## Schizosaccharomyces pombe SPAC1F12.04c Uncharacterized protein C1F12.04c

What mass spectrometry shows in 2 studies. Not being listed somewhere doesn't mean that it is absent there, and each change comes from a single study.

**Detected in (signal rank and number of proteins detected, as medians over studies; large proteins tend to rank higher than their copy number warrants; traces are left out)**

cultured cells: no. 2100 of 3600 (1 study)

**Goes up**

phosphate-free medium for 4 h vs before starvation [Schizosaccharomyces pombe whole-cell lysates]: 1.3-fold
phosphate-free medium for 8 h vs before starvation [Schizosaccharomyces pombe whole-cell lysates]: 1.6-fold
phosphate-free medium for 12 h vs before starvation [Schizosaccharomyces pombe whole-cell lysates]: 1.9-fold
phosphate-free medium for 24 h vs before starvation [Schizosaccharomyces pombe whole-cell lysates]: 2.1-fold